# Cer 18:1;O/26:1

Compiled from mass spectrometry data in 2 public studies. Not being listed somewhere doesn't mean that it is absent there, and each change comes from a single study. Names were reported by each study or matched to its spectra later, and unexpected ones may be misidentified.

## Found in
• liver (Homo sapiens) [1 study]
• blood plasma (Homo sapiens) [1 study]
• urine (Homo sapiens) [1 study]
• aortic valve (Homo sapiens) [1 study]

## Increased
• fibrotic vs mildly diseased section — tricuspid aortic valve tissue from female patients with fibro-calcific aortic valve disease — 16× (n=6)
• calcific vs mildly diseased section — tricuspid aortic valve tissue from female patients with fibro-calcific aortic valve disease — 24× (n=6)
• calcific vs mildly diseased section — tricuspid aortic valve tissue from male patients with fibro-calcific aortic valve disease — 6.7× (n=8)
• calcific vs mildly diseased section — bicuspid aortic valve tissue from male patients with fibro-calcific aortic valve disease — 3.1× (n=4)
• cirrhosis vs normal liver histology — blood plasma from adult patients undergoing surgery — 2.2× (n=20)